# Drosophila melanogaster cl, Thioredoxin domain-containing protein 17

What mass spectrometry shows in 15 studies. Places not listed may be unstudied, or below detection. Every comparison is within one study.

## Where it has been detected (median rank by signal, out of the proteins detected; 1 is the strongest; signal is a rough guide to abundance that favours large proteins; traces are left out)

• testis [no. 330 of 5700 (1 study)]
• larva [no. 520 of 5100 (2 studies, 420 to 630)]
• head [no. 740 of 5300 (3 studies, 450 to 1900)]
• prepupa [no. 940 of 6900 (1 study)]
• S2 cells (Drosophila melanogaster with Cricket paralysis virus) [no. 440 of 1400 (1 study)]
• S2 cells [no. 450 of 1400 (1 study)]
• S2R+ cells [no. 1000 of 4200 (1 study)]
• embryo [no. 720 of 1600 (1 study)]
• whole body [no. 1300 of 4900 (2 studies, 730 to 1900)]
• midgut [no. 1200 of 2400 (1 study)]
• flight muscle [no. 1200 of 2200 (1 study)]

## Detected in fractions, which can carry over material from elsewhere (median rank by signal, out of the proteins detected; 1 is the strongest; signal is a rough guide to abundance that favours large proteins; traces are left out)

• L2-4 cells, cytoplasm [no. 350 of 3300 (1 study)]
• L2-4 cells, membranes [no. 510 of 3900 (1 study)]
• L2-4 cells, soluble nuclear extract [no. 1100 of 3800 (1 study)]

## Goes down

• P. entomophila infection (6 h) vs uninfected — dissected guts of adult male Drosophila melanogaster — 1.8× (n=5)
• P. entomophila infection (16 h) vs uninfected — dissected guts of adult male Drosophila melanogaster — 1.6× (n=5)
• P. entomophila infection (16 h) vs uninfected — dissected guts of adult female Drosophila melanogaster — 1.9× (n=5)

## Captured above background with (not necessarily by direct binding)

• Flag-Blanks pull-down vs untagged parental cells — anti-FLAG pull-downs from Drosophila melanogaster S2 cells — quantified only in Flag-Blanks (n=3)